## UTP18 (U3 small nucleolar RNA-associated protein 18) in Saccharomyces cerevisiae [P40362]

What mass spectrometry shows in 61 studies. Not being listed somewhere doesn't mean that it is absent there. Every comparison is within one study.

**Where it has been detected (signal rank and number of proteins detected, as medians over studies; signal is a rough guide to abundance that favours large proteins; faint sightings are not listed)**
cultured cells | rank 1600 of 3500 (49 studies, middle half 1400 to 1900)

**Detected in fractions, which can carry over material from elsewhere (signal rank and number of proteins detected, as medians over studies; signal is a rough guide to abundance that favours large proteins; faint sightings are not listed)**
cultured cells, chromatin | rank 410 of 4300 (2 studies, 160 to 660)
cultured cells, pellet fraction (high molecular weight complexes) | rank 200 of 830 (1 study)
cultured cells, 24,000 g pellet | rank 450 of 3400 (1 study)
cultured cells, 78,000 g pellet | rank 470 of 2800 (1 study)
cultured cells, 12,000 g pellet | rank 680 of 3600 (1 study)
cultured cells, ribosomes | rank 520 of 1900 (1 study)
cultured cells, mitochondria | rank 820 of 3000 (1 study)
cultured cells, insoluble fraction | rank 860 of 3200 (1 study)
cultured cells, nucleus | rank 960 of 3400 (1 study)
cultured cells, 6,000 g pellet | rank 1100 of 4000 (1 study)

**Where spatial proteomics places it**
nucleus | yeast cells

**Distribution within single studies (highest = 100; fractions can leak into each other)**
fractions of cultured cells: 100 kDa filter retentate 100, 30 kDa filter retentate 32
fractions of cultured cells: 24,000 g pellet 100, 78,000 g pellet 74, 12,000 g pellet 72, 6,000 g pellet 47, down to cytosol 13

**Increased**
Saccharomyces cerevisiae cells | 30 min recovery vs YPE growth, wild type | 1.5-fold (n=3)
Saccharomyces cerevisiae cells | 2 h recovery vs YPE growth, wild type | 1.9-fold (n=3)

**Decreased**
wild-type Saccharomyces cerevisiae cells grown in SCD medium | tunicamycin (4 h) vs untreated | 3.1-fold (n=4)
wild-type Saccharomyces cerevisiae cells grown in SCD medium | tunicamycin (4 h) vs untreated, in rpn4 deletion cells | 1.8-fold (n=4)
chromatin fraction of alpha-factor G1-arrested Saccharomyces cerevisiae cells | Zeocin vs untreated, in wild-type cells | 2.6-fold (n=3)
Saccharomyces cerevisiae cells | 42 °C for 60 min vs 25 °C, Hsf1-depleted Msn2/4-deleted cells | 1.9-fold (n=3)
Saccharomyces cerevisiae cells | 37 °C for 60 min vs 25 °C, Hsf1-depleted Msn2/4-deleted cells | 1.6-fold (n=3)
Saccharomyces cerevisiae cells | Hsf1 depletion with Msn2/Msn4 deletion vs wild type, at 37 °C for 60 min | 1.5-fold (n=3)
clarified lysate of Saccharomyces cerevisiae BY4742 cells from log-phase culture | desiccated and rehydrated soluble fraction vs total lysate | 2.1-fold (n=3)
whole-cell homogenate of Saccharomyces cerevisiae (strain SSY122) cells grown in SCD medium | 2 ug/ml tunicamycin (3 h) vs untreated | 1.7-fold (n=3)
Saccharomyces cerevisiae cells | ethanol vs glucose as carbon source, wild type | 1.8-fold (n=4)

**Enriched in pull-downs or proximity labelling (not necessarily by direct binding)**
anti-GFP pull-downs from rapamycin-treated Saccharomyces cerevisiae cells | eGFP-Atg8 pull-down (wild-type Ede1) vs untagged control | 4.2-fold (n=4)
anti-GFP pull-downs from rapamycin-treated Saccharomyces cerevisiae cells | eGFP-Atg8 pull-down (Ede1 AIM mutant) vs untagged control | 8-fold (n=4)
anti-myc immunoprecipitates from Saccharomyces cerevisiae cells | Nhp2-myc pull-down vs control pull-down | quantified only in Nhp2-myc IP (n=3)
TAP-tag purifications from Saccharomyces cerevisiae cells vs total protein extract of Saccharomyces cerevisiae cells | Dhh1-TAP pull-down vs total extract | quantified only in Dhh1 pull-down (n=3)
anti-GFP pull-downs from Saccharomyces cerevisiae cells expressing GFP, induced with galactose for 5 h | GFP-Mrp17 pull-down vs GFP alone | 7.6-fold (n=4)
GFP-Trap pull-downs from baker's yeast cells | Pwp2-GFP pull-down vs GFP alone, both with empty vector | quantified only in Pwp2 ev (n=4)
GFP-Trap pull-downs from baker's yeast cells | Pwp2-GFP pull-down vs GFP alone, both with b2-DHFR clogger induced | 6600-fold (n=4)
GFP-Trap pull-downs from baker's yeast cells | Utp18-GFP pull-down vs GFP alone, both with empty vector | quantified only in Utp18 ev (n=4)
GFP-Trap pull-downs from baker's yeast cells | Utp18-GFP pull-down vs GFP alone, both with b2-DHFR clogger induced | 47000-fold (n=4)

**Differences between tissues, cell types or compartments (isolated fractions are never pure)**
high-speed sedimentation fractions of cross-linked lysate of Saccharomyces cerevisiae cells expressing Myc-tagged Tpk3 | pellet vs supernatant fraction, unstressed | quantified only in pellet unstressed (n=3)
Saccharomyces cerevisiae cells expressing Elo3 bait grown in SCD complete medium | Elo3-isolated ER membranes vs whole cell lysate | 6-fold lower (n=3)
Saccharomyces cerevisiae cells expressing Rtn1 bait grown in SCD complete medium | Rtn1-isolated ER membranes vs whole cell lysate | 5.6-fold lower (n=3)

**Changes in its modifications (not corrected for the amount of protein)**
S149 phosphorylation (P40362): Saccharomyces cerevisiae wild-type cells grown in synthetic dextrose complete medium | nitrogen starvation vs exponential growth, wild type | 1.7-fold lower (n=6)
S213 phosphorylation (P40362): Saccharomyces cerevisiae cells grown in synthetic dextrose complete medium | rapamycin for 1 h vs untreated, in npr1 deletion cells | 2.8-fold lower (n=3)
S213 phosphorylation (P40362): Saccharomyces cerevisiae wild-type cells grown in synthetic dextrose complete medium | nitrogen starvation vs exponential growth, wild type | 1.6-fold lower (n=6)